**Macaca fascicularis Mitochondrial import inner membrane translocase subunit (EGM_16678) [A0A2K5TX31]**

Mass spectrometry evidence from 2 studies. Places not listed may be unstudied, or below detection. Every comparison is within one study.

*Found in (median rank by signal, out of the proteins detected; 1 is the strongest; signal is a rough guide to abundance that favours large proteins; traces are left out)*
- cerebral cortex | rank 1300 of 5300 (1 study)
- spinal cord | rank 1900 of 5200 (1 study)
- liver | rank 2300 of 4300 (1 study)